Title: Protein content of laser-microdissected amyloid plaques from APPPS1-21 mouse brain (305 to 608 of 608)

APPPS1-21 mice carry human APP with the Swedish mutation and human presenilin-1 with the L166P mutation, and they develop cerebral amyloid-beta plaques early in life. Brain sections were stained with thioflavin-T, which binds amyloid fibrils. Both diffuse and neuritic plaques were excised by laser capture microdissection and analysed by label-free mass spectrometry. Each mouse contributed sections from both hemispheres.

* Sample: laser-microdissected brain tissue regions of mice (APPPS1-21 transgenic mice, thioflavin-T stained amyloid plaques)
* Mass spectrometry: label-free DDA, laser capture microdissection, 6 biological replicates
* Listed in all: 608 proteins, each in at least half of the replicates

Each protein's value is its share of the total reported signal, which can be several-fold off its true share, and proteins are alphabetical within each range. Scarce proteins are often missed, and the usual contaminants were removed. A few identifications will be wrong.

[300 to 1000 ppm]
gene_name	description
Abhd12	Lysophosphatidylserine lipase ABHD12
Ak1	Adenylate kinase isoenzyme 1
Aldh1l1	Cytosolic 10-formyltetrahydrofolate dehydrogenase
Atl1	Atlastin-1
Atp1b2	Sodium/potassium-transporting ATPase subunit beta-2
Atp8a1	Phospholipid-transporting ATPase IA
Atp9a	Probable phospholipid-transporting ATPase IIA
Cacna2d1	Voltage-dependent calcium channel subunit alpha-2/delta-1
Cadm2	Cell adhesion molecule 2
Cct3	T-complex protein 1 subunit gamma
Cct4	T-complex protein 1 subunit delta
Cct7	T-complex protein 1 subunit eta
Clstn1	Calsyntenin-1
Cyrib	CYFIP-related Rac1 interactor B
Gmfb	Glia maturation factor beta
Gnai2	Guanine nucleotide-binding protein G(i) subunit alpha-2
Hnrnpa1	Heterogeneous nuclear ribonucleoprotein A1
Hnrnpu	Heterogeneous nuclear ribonucleoprotein U
Hpcal4	Hippocalcin-like protein 4
Hspa9	Stress-70 protein, mitochondrial
Hsph1	Heat shock protein 105 kDa
Iqsec1	IQ motif and SEC7 domain-containing protein 1
Kcna2/Kcna1/Kcna3	Potassium voltage-gated channel subfamily A member 2
Lamtor1	Ragulator complex protein LAMTOR1
Matr3	Matrin-3
Nampt	Nicotinamide phosphoribosyltransferase
Nap1l1	Nucleosome assembly protein 1-like 1
Napb	Beta-soluble NSF attachment protein
Napg	Gamma-soluble NSF attachment protein
Nrxn3	Neurexin-3
Ogdhl	2-oxoglutarate dehydrogenase-like, mitochondrial
Oxr1	Oxidation resistance protein 1
Pafah1b2	Platelet-activating factor acetylhydrolase IB subunit alpha2
Pde2a	cGMP-dependent 3',5'-cyclic phosphodiesterase
Phf24	PHD finger protein 24
Ppp2ca/Ppp2cb	Serine/threonine-protein phosphatase 2A catalytic subunit alpha isoform
Ppp3r1	Calcineurin subunit B type 1
Prkacb	cAMP-dependent protein kinase catalytic subunit beta
Rab3c	Ras-related protein Rab-3C
Rap1gds1	Rap1 GTPase-GDP dissociation stimulator 1
Rplp0	Large ribosomal subunit protein uL10
Rplp1	Large ribosomal subunit protein P1
Rpsa	Small ribosomal subunit protein uS2
Rtn1	Reticulon-1
Rtn3	Reticulon-3
Rufy3	Protein RUFY3
S100b	Protein S100-B
Sccpdh	Saccharopine dehydrogenase-like oxidoreductase
Scrn1	Secernin-1
Sh3glb2	Endophilin-B2
Sirt2	NAD-dependent protein deacetylase sirtuin-2
Skp1	S-phase kinase-associated protein 1
Slc25a22	Mitochondrial glutamate carrier 1
Slc2a3	Solute carrier family 2, facilitated glucose transporter member 3
Sv2a	Synaptic vesicle glycoprotein 2A
Tagln3	Transgelin-3
Ttyh1	Protein tweety homolog 1
Ube2n	Ubiquitin-conjugating enzyme E2 N
Ywhaq	14-3-3 protein theta

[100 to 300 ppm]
symbol	protein
Abi2	Abl interactor 2
Acat1	Acetyl-CoA acetyltransferase, mitochondrial
Acsl6	Long-chain-fatty-acid--CoA ligase 6
Adam22	Disintegrin and metalloproteinase domain-containing protein 22
Add2	Beta-adducin
Ahsa1	Activator of 90 kDa heat shock protein ATPase homolog 1
Ak5	Adenylate kinase isoenzyme 5
Alcam	CD166 antigen
Aldh5a1	Succinate-semialdehyde dehydrogenase, mitochondrial
Arhgap1	Rho GTPase-activating protein 1
Arpc1a	Actin-related protein 2/3 complex subunit 1A
Arpc3	Actin-related protein 2/3 complex subunit 3
Atp5mg	ATP synthase F(0) complex subunit g, mitochondrial
Atp6v1d	V-type proton ATPase subunit D
Atp6v1f	V-type proton ATPase subunit F
Bcan	Brevican core protein
Bdh1	D-beta-hydroxybutyrate dehydrogenase, mitochondrial
Bsg	Basigin
Cadm4	Cell adhesion molecule 4
Cadps	Calcium-dependent secretion activator 1
Camk2g	Calcium/calmodulin-dependent protein kinase type II subunit gamma
Camkv	CaM kinase-like vesicle-associated protein
Cdh13	Cadherin-13
Cdh2	Cadherin-2
Cmpk1	UMP-CMP kinase
Cpne6	Copine-6
Ctnnb1	Catenin beta-1
Ctsd	Cathepsin D
Cyb5r3	NADH-cytochrome b5 reductase 3
Dbn1	Drebrin
Dclk1	Serine/threonine-protein kinase DCLK1
Ddx39b/Ddx39a	Spliceosome RNA helicase Ddx39b
Ddx3y/D1Pas1/Ddx3x	ATP-dependent RNA helicase DDX3Y
Dhx9	ATP-dependent RNA helicase A
Dld	Dihydrolipoyl dehydrogenase, mitochondrial
Dlst	Dihydrolipoyllysine-residue succinyltransferase component of 2-oxoglutarate dehydrogenase complex, mitochondrial
Dnajc5	DnaJ homolog subfamily C member 5
Dpp10	Inactive dipeptidyl peptidase 10
Dstn	Destrin
Dync1i1	Cytoplasmic dynein 1 intermediate chain 1
Dync1i2	Cytoplasmic dynein 1 intermediate chain 2
Eef1b	Elongation factor 1-beta
Eef1g	Elongation factor 1-gamma
Efhd2	EF-hand domain-containing protein D2
Ehd3	EH domain-containing protein 3
Epb41l3	Band 4.1-like protein 3
Etfa	Electron transfer flavoprotein subunit alpha, mitochondrial
Fabp3	Fatty acid-binding protein, heart
Fis1	Mitochondrial fission 1 protein
Gdap1l1	Ganglioside-induced differentiation-associated protein 1-like 1
Gna13	Guanine nucleotide-binding protein subunit alpha-13
Gnas	Guanine nucleotide-binding protein G(s) subunit alpha isoforms short
Gpm6a	Neuronal membrane glycoprotein M6-a
Gria2	Glutamate receptor 2
Gria3	Glutamate receptor 3
Grm3	Metabotropic glutamate receptor 3
Hacd3	Very-long-chain (3R)-3-hydroxyacyl-CoA dehydratase 3
Hnrnpd/Hnrnpdl	Heterogeneous nuclear ribonucleoprotein D0
Hspa4l	Heat shock 70 kDa protein 4L
Icam5	Intercellular adhesion molecule 5
Idh3b	Isocitrate dehydrogenase
Idh3g	Isocitrate dehydrogenase [NAD] subunit gamma 1, mitochondrial
Immt	MICOS complex subunit Mic60
Inpp4a	Inositol polyphosphate-4-phosphatase, type I
Kctd12	BTB/POZ domain-containing protein KCTD12
Kif5c/Kif5a	Kinesin heavy chain isoform 5C
Kras/Nras/Hras	GTPase KRas
L1cam	Neural cell adhesion molecule L1
Lonp1	Lon protease homolog, mitochondrial
Lrp1	Prolow-density lipoprotein receptor-related protein 1
Macroh2a1	Core histone macro-H2A.1
Madd	MAP kinase-activating death domain protein
Mapk1	Mitogen-activated protein kinase 1
Mapre2	Microtubule-associated protein RP/EB family member 2
Mgst3	Glutathione S-transferase 3, mitochondrial
Mif	Macrophage migration inhibitory factor
Mog	Myelin-oligodendrocyte glycoprotein
Myh9	Myosin-9
Myl12b	Myosin regulatory light chain 12B
Myl6	Myosin light polypeptide 6
Myo18a	Unconventional myosin-XVIIIa
Nap1l4	Nucleosome assembly protein 1-like 4
Napa	Alpha-soluble NSF attachment protein
Naxe	NAD(P)H-hydrate epimerase
Nbea	Neurobeachin
Ndufa13	NADH dehydrogenase [ubiquinone] 1 alpha subcomplex subunit 13
Ndufa5	NADH dehydrogenase [ubiquinone] 1 alpha subcomplex subunit 5
Ndufb5	NADH dehydrogenase [ubiquinone] 1 beta subcomplex subunit 5, mitochondrial
Ndufb9	NADH dehydrogenase [ubiquinone] 1 beta subcomplex subunit 9
Ndufs8	NADH dehydrogenase [ubiquinone] iron-sulfur protein 8, mitochondrial
Ndufv1	NADH dehydrogenase [ubiquinone] flavoprotein 1, mitochondrial
Nefh	Neurofilament heavy polypeptide
Negr1	Neuronal growth regulator 1
Nipsnap1	Protein NipSnap homolog 1
Nptxr	Neuronal pentraxin receptor
Omg	Oligodendrocyte-myelin glycoprotein
Pak1	Serine/threonine-protein kinase PAK 1
Pcbp1	Poly(rC)-binding protein 1
Pde1a	Dual specificity calcium/calmodulin-dependent 3',5'-cyclic nucleotide phosphodiesterase 1A
Pdxk	Pyridoxal kinase
Pea15	Astrocytic phosphoprotein PEA-15
Pgm2l1	Glucose 1,6-bisphosphate synthase
Pgrmc1	Membrane-associated progesterone receptor component 1
Plcb1	1-phosphatidylinositol 4,5-bisphosphate phosphodiesterase beta-1
Ppid	Peptidyl-prolyl cis-trans isomerase D
Ppme1	Protein phosphatase methylesterase 1
Ppp1cb	Serine/threonine-protein phosphatase PP1-beta catalytic subunit
Ppp2r2a/Ppp2r2b/Ppp2r2d	Serine/threonine-protein phosphatase 2A 55 kDa regulatory subunit B alpha isoform
Ppp2r5e	Serine/threonine-protein phosphatase 2A 56 kDa regulatory subunit epsilon isoform
Prdx1	Peroxiredoxin-1
Prdx3	Thioredoxin-dependent peroxide reductase, mitochondrial
Prkar2b	cAMP-dependent protein kinase type II-beta regulatory subunit
Psma2	Proteasome subunit alpha type-2
Psmc3	26S proteasome regulatory subunit 6A
Psmc6	26S proteasome regulatory subunit 10B
Psmd1	26S proteasome non-ATPase regulatory subunit 1
Psmd11	26S proteasome non-ATPase regulatory subunit 11
Psmd2	26S proteasome non-ATPase regulatory subunit 2
Ptpa	Serine/threonine-protein phosphatase 2A activator
Ptprz1	Receptor-type tyrosine-protein phosphatase zeta
Purb	Transcriptional regulator protein Pur-beta
Rab5a	Ras-related protein Rab-5A
Rab5c	Ras-related protein Rab-5C
Rac1/Rac3	Ras-related C3 botulinum toxin substrate 1
Rala/Ralb	Ras-related protein Ral-A
Rap2a/Rap2c	Ras-related protein Rap-2a
Rasal1	RasGAP-activating-like protein 1
Rcn2	Reticulocalbin-2
Relch	RAB11-binding protein RELCH
Rhob	Rho-related GTP-binding protein RhoB
Rock2	Rho-associated protein kinase 2
Rpl4	Large ribosomal subunit protein uL4
Rpn1	Dolichyl-diphosphooligosaccharide--protein glycosyltransferase subunit 1
Rps7	Small ribosomal subunit protein eS7
S100a1	Protein S100-A1
Sbf1	Myotubularin-related protein 5
Scamp1	Secretory carrier-associated membrane protein 1
Septin2	Septin-2
Septin3	Neuronal-specific septin-3
Septin6	Septin-6
Snap47	Synaptosomal-associated protein 47
Sncb	Beta-synuclein
Spock2	Testican-2
Suclg1	Succinate--CoA ligase [ADP/GDP-forming] subunit alpha, mitochondrial
Tpm1	Tropomyosin alpha-1 chain
Trim3	Tripartite motif-containing protein 3
Tubb6	Tubulin beta-6 chain
Twf2	Twinfilin-2
Ugp2	UTP--glucose-1-phosphate uridylyltransferase
Uqcr10	Cytochrome b-c1 complex subunit 9
Usp7	Ubiquitin carboxyl-terminal hydrolase 7
Vapa	Vesicle-associated membrane protein-associated protein A
Vcan	Versican core protein
Vps16	Vacuolar protein sorting-associated protein 16 homolog
Vps35	Vacuolar protein sorting-associated protein 35
Wdr7	WD repeat-containing protein 7

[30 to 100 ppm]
symbol	description
Abr	Active breakpoint cluster region-related protein
Aco1	Cytoplasmic aconitate hydratase
Adam23	Disintegrin and metalloproteinase domain-containing protein 23
Agk	Acylglycerol kinase, mitochondrial
Akap5	A-kinase anchor protein 5
Ank3	Ankyrin-3
Anks1b	Ankyrin repeat and sterile alpha motif domain-containing protein 1B
Ap3b2	AP-3 complex subunit beta-2
Arl6ip5	PRA1 family protein 3
Atp2b4	Plasma membrane calcium-transporting ATPase 4
C1qbp	Complement component 1 Q subcomponent-binding protein, mitochondrial
Capns1	Calpain small subunit 1
Cds2	Phosphatidate cytidylyltransferase 2
Cmas	N-acylneuraminate cytidylyltransferase
Crym	Ketimine reductase mu-crystallin
Cul3	Cullin-3
Cycs	Cytochrome c, somatic
Dctn2	Dynactin subunit 2
Ddah1	N(G),N(G)-dimethylarginine dimethylaminohydrolase 1
Ddb1	DNA damage-binding protein 1
Ddx5/Ddx17	Probable ATP-dependent RNA helicase DDX5
Dlg1	Disks large homolog 1
Dlg3	Disks large homolog 3
Dpp6	A-type potassium channel modulatory protein DPP6
Eif3a	Eukaryotic translation initiation factor 3 subunit A
Eif5a/Eif5a2	Eukaryotic translation initiation factor 5A-1
Epb41l1	Band 4.1-like protein 1
Epn1	Epsin-1
Erc2/Erc1	ERC protein 2
Farsa	Phenylalanine--tRNA ligase alpha subunit
Flot1	Flotillin-1
Gna11	Guanine nucleotide-binding protein subunit alpha-11
Hnrnpa3	Heterogeneous nuclear ribonucleoprotein A3
Hnrnpr	Heterogeneous nuclear ribonucleoprotein Q
Hspa1a/Hspa1b	Heat shock 70 kDa protein 1A
Itm2b	Integral membrane protein 2B
Lgi1	Leucine-rich glioma-inactivated protein 1
Lingo1	Leucine-rich repeat and immunoglobulin-like domain-containing nogo receptor-interacting protein 1
Lrrc59	Leucine-rich repeat-containing protein 59
Map6	Microtubule-associated protein 6
Mapre3	Microtubule-associated protein RP/EB family member 3
Mcu	Calcium uniporter protein, mitochondrial
Me1	NADP-dependent malic enzyme
Mgll	Monoglyceride lipase
Mink1/Map4k4	Misshapen-like kinase 1
Mpp2	MAGUK p55 subfamily member 2
Ncam2	Neural cell adhesion molecule 2
Nckipsd	NCK-interacting protein with SH3 domain
Ndrg3	Protein NDRG3
Ndufb7	NADH dehydrogenase [ubiquinone] 1 beta subcomplex subunit 7
Ndufb8	NADH dehydrogenase [ubiquinone] 1 beta subcomplex subunit 8, mitochondrial
Ndufc2	NADH dehydrogenase [ubiquinone] 1 subunit C2
Ndufv2	NADH dehydrogenase [ubiquinone] flavoprotein 2, mitochondrial
Nme1	Nucleoside diphosphate kinase A
Ntrk2	BDNF/NT-3 growth factors receptor
P4hb	Protein disulfide-isomerase
Palm	Paralemmin-1
Phgdh	D-3-phosphoglycerate dehydrogenase
Pls3	Plastin-3
Ppp1r7	Protein phosphatase 1 regulatory subunit 7
Prkar1a	cAMP-dependent protein kinase type I-alpha regulatory subunit
Prkar2a	cAMP-dependent protein kinase type II-alpha regulatory subunit
Prkca	Protein kinase C alpha type
Psma5	Proteasome subunit alpha type-5
Psma7/Psma8	Proteasome subunit alpha type-7
Psmb2	Proteasome subunit beta type-2
Psmc4	26S proteasome regulatory subunit 6B
Rack1	Small ribosomal subunit protein RACK1
Rpl12	Large ribosomal subunit protein uL11
Rps13	Small ribosomal subunit protein uS15
Samm50	Sorting and assembly machinery component 50 homolog
Set	Protein SET
Slc6a1	Sodium- and chloride-dependent GABA transporter 1
Snca	Alpha-synuclein
Syt2	Synaptotagmin-2
Taldo1	Transaldolase
Tardbp	TAR DNA-binding protein 43
Tomm22	Mitochondrial import receptor subunit TOM22 homolog
Tprg1l	Tumor protein p63-regulated gene 1-like protein
Uqcrq	Cytochrome b-c1 complex subunit 8
Wdr1	WD repeat-containing protein 1

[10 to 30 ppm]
symbol	protein
Capza1	F-actin-capping protein subunit alpha-1
Eif4a2	Eukaryotic initiation factor 4A-II
Itpr1	Inositol 1,4,5-trisphosphate-gated calcium channel ITPR1
Lmna	Prelamin-A/C
Pkp1	Plakophilin-1
Rpl9	Large ribosomal subunit protein uL6
Tomm70	Mitochondrial import receptor subunit TOM70

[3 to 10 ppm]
gene_name	name
Eppk1	Epiplakin